**Rbm44 (RNA-binding protein 44), Rattus norvegicus**

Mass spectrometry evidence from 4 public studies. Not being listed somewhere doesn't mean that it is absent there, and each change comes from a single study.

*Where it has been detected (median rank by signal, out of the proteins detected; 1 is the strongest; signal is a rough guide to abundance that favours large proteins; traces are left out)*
• nucleus accumbens; rank 890 of 4600 (1 study)
• frontal cortex; rank 3000 of 4800 (1 study)
• testis; rank 3900 of 5600 (1 study)

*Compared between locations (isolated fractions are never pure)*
• Rattus norvegicus | testis vs liver, both fresh frozen | 2.1x lower (n=4)